Title: Mrpl34 (Large ribosomal subunit protein bL34m), Mus musculus [Q99N91]

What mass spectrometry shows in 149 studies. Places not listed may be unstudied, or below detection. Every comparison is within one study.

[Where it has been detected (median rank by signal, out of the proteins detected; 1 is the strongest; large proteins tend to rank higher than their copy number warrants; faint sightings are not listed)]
• intestinal crypts; #580 of 4100 (1 study)
• brown adipose tissue; #1600 of 6000 (5 studies, 970 to 3600)
• BV-2 cells; #2000 of 7100 (2 studies)
• primary neurons; #2500 of 9200 (1 study)
• kidney tubules; #2000 of 6100 (2 studies, 1900 to 2200)
• pancreatic cancer cells; #2200 of 7100 (1 study)
• immortalized bone marrow-derived macrophages; #2100 of 6300 (1 study)
• right ventricle; #1900 of 4800 (2 studies)
• left ventricle; #1900 of 4800 (3 studies, 1600 to 2200)
• adipose tissue; #2400 of 6500 (1 study)
• hepatoma cells; #2900 of 8600 (1 study)
• cardiomyocytes; #2400 of 5800 (2 studies, 1400 to 3400)
• J774A.1 cells; #2500 of 5900 (1 study)
• hepatocytes; #2300 of 5300 (4 studies, 1000 to 5200)
• glomerulus; #2700 of 7400 (2 studies, 2300 to 3200)
• muscle stem cells; #2600 of 6900 (1 study)
• cancer-associated fibroblasts; #2400 of 5500 (1 study)
• skeletal muscle; #2900 of 7500 (2 studies, 2600 to 3100)
• neuroblastoma tumor; #3000 of 8200 (2 studies, 2400 to 3500)
• kidney; #2700 of 6700 (10 studies, middle half 2200 to 3800)
• Neuro-2a cells; #2800 of 7200 (2 studies, 2200 to 3400)
• intestine; #2900 of 7800 (2 studies, 2100 to 3800)
• embryonic stem cells; #2600 of 5700 (10 studies, middle half 2200 to 3000)
• soleus muscle; #2400 of 5000 (3 studies, 1700 to 3200)
• heart; #2500 of 4900 (10 studies, middle half 2200 to 2900)
• RAW264.7 cells; #2800 of 5700 (2 studies, 2600 to 2900)
• IMG microglial cells; #3500 of 8100 (1 study)
• testis; #3200 of 7200 (1 study)
• cortex; #3200 of 6700 (1 study)
• liver; #3200 of 6200 (33 studies, middle half 2200 to 3600)
• small intestine epithelium; #2800 of 4900 (1 study)
• mIMCD3 cells; #3000 of 5400 (1 study)
• induced regulatory T cells; #2500 of 3800 (1 study)
• marginal zone B cells; #2900 of 4900 (1 study)
• splenic marginal zone B cells; #2900 of 4900 (1 study)
• BMA3.1A7 cells; #3100 of 5500 (1 study)
• primary hepatocytes; #3000 of 4900 (2 studies, 2800 to 3200)
• intestinal epithelial cells; #3600 of 7300 (1 study)
• cortical neurons; #3700 of 7300 (2 studies, 3300 to 4100)
• CD4+ T cells; #3800 of 7500 (2 studies, 3100 to 4500)
• hippocampus; #3600 of 6100 (2 studies, 3300 to 3800)
• mast cells; #3800 of 6600 (1 study)
• cerebellum; #3900 of 7000 (2 studies, 3500 to 4400)
• dorsal root ganglion; #4400 of 8800 (2 studies, 3900 to 5000)
• thymus; #4200 of 8000 (1 study)
• retina; #3800 of 6100 (2 studies, 2300 to 5200)
• colon; #4600 of 8800 (3 studies, 3400 to 5500)
• NIH-3T3 cells; #4000 of 6800 (1 study)
• bone marrow-derived macrophages; #3900 of 6300 (4 studies, 2600 to 4400)
• T cells; #4100 of 6800 (2 studies, 4000 to 4200)
• small intestine; #4200 of 6900 (1 study)
• CD8+ T cells; #4400 of 7100 (4 studies, 2700 to 4800)
• CGR8 cells; #4000 of 6000 (1 study)
• gonadal white adipocytes; #4600 of 7600 (1 study)
• embryonic fibroblasts; #4600 of 7600 (6 studies, 2800 to 5300)
• tenocytes; #4200 of 6200 (1 study)
• spinal cord stem cell cultures; #4700 of 7700 (1 study)
• brain; #4700 of 7400 (4 studies, 2900 to 5100)
• glomeruli; #5600 of 9700 (1 study)
• lung; #5500 of 8800 (2 studies, 5300 to 5700)
• spleen; #5500 of 8300 (5 studies, 4300 to 5900)

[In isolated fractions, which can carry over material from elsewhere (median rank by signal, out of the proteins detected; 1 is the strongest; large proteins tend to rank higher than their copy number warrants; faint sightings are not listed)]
• heart, mitochondria; #510 of 3000 (1 study)
• mesothelial cells, membranes; #1700 of 6000 (1 study)

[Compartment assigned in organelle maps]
• mitochondrion; liver, E14TG2a cells

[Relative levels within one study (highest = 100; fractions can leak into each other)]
• BV-2 cells 100, microglia 7
• dorsal root ganglion 100, paw skin 72, dorsal spinal cord 36

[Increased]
• LPS + IL-4 stimulation vs naive — primary B cells from mouse lymph nodes, activated in culture — 3x (n=3)
• activated vs naive — primary B cells from mouse lymph nodes — 1.8x (n=3)
• LPS and IL-4 (24 h) vs naive — CD19+ B cells sorted from lymph nodes of adult C57BL/6 mice — 1.7x (n=3)
• anti-CD40 (40 h) vs naive — B cells purified from lymph nodes of adult C57BL/6 mice — 1.9x (n=3)
• anti-CD40 + IL-4 (40 h) vs naive — B cells purified from lymph nodes of adult C57BL/6 mice — 2.4x (n=3)
• anti-IgM (40 h) vs naive — B cells purified from lymph nodes of adult C57BL/6 mice — 3x (n=3)
• anti-IgM + anti-CD40 (40 h) vs naive — B cells purified from lymph nodes of adult C57BL/6 mice — 2.9x (n=3); this study has 2 more such comparisons
• Compound 27 Elovl1 inhibitor (7 days) vs vehicle — membrane fraction of bone marrow cells from INR leukemic mice co-cultured with bone marrow endothelial cells — 6.2x (n=3)
• CD3/CD28 stimulation for 48 h vs not stimulated, Foxk1 knockout — CD8+ T cells from wild-type mice — 1.7x (n=4)
• CYLD-deficient vs wild-type, day 4 of reprogramming — mouse embryonic fibroblasts and early iPSC colonies during reprogramming with Yamanaka factors — 1.6x (n=3)
• muscle-specific Taz knockout vs wild type, both on high-fat control diet — gastrocnemius muscle of adult male mice — 1.8x (n=5)
• Mterf4 knockout vs control — Percoll-purified mitochondria from hearts of mice — 1.7x (n=4)
• Lrpprc knockout vs control — Percoll-purified mitochondria from hearts of mice — 2.1x (n=3)
• 4 weeks vs 1 week of age — kidney of C57BL/6J mice — 1.5x (n=10)
• Ndufs4 knockout vs non-targeting control — allograft tumors of mouse melanoma cells grown in C57BL/6 mice — 2x (n=4)
• postnatal day 5 vs day 2 — oocytes isolated from mouse ovaries — 2.7x (n=6)
• voluntary wheel running vs sedentary, female mice at ZT16 — quadriceps muscle of young mice — 1.6x (n=3)
• cold (5 °C) vs thermoneutral (30 °C), 3 weeks — subcutaneous white adipose tissue of male C57BL/6J mice — 3.2x (n=5)

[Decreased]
• leukemia with heterozygous mutant IL7R vs control pro/pre-B cells — sorted CD45-intermediate B220-intermediate IgM-negative pro- and pre-B cell precursors from bone marrow of mice — 1.5x (n=3)
• 8 weeks vs 4 weeks of age — brain of C57BL/6J mice — 2.3x (n=10)
• Usp30 knockout vs wild type, IL-2 maintained — in vitro activated cytotoxic T lymphocytes from mouse, maintained in IL-2 — 11x (n=4)
• Usp30 knockout vs wild type, both restimulated with anti-CD3 for 4.5 h — in vitro activated cytotoxic T lymphocytes from mouse, maintained in IL-2 — 13x (n=4)
• Usp30 knockout vs wild type, both restimulated with anti-CD3 for 4.5 h plus cycloheximide — in vitro activated cytotoxic T lymphocytes from mouse, maintained in IL-2 — 11x (n=4)
• Ssbp1 knockout vs control — ultrapure mitochondria isolated from hearts of 17-week-old mice — 1.5x (n=5)
• Polrmt knockout vs control — Percoll-purified mitochondria from hearts of mice — 5.7x (n=9)
• IMT vs vehicle, both on a chow diet — liver tissue of adult male C57BL/6N mice on a chow diet — 6.6x (n=3)
• IMT vs vehicle, both on a high-fat diet — liver tissue of adult male C57BL/6N mice on a high-fat diet — 6x (n=3)
• IMT vs vehicle, both on a chow diet — ultrapure mitochondria isolated from liver of adult male C57BL/6N mice on a chow diet — 6.2x (n=3)
• IMT vs vehicle, both on a high-fat diet — ultrapure mitochondria isolated from liver of adult male C57BL/6N mice on a high-fat diet — 4.2x (n=3)
• C26 tumour-bearing cachexia vs PBS control, both vehicle-treated — liver of adult male CD2F1 mice — 1.5x (n=4)
• osmotic stress (sucrose 450 mosm/L, 24 h) vs control medium, both Bpgm knockdown — mouse embryonic fibroblast (MEF) cells — 1.9x (n=5)
• 24 h 2D culture of primary hepatocytes vs whole liver — primary hepatocytes isolated from liver of adult male C57BL/6NTac mice and 2D-cultured vs liver of adult male C57BL/6NTac mice — 1.9x (n=8)
• Pkp2 conditional knockout vs control — right ventricle of mice — 1.7x (n=5)

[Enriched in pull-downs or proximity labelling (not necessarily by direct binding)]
• BirA*-Roquin-1 pull-down vs BirA* alone — streptavidin pull-downs of BirA*-fusion proximity labeling in mouse embryonic fibroblasts (MEFs) — 3.7x (n=4)

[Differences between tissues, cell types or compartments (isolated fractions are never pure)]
• MoVes vs small EVs — extracellular vesicles from mouse 4T1 breast cancer cells — quantified only in MoVes (n=3)
• dorsal spinal cord vs dorsal root ganglia — Mus musculus — 2.7x lower (n=6)
• Lgr5-high cells vs Lgr5-low cells — Mus musculus — 1.5x lower (n=12)
• nucleus vs cytosol — mouse neural stem cells — 1.9x higher (n=4)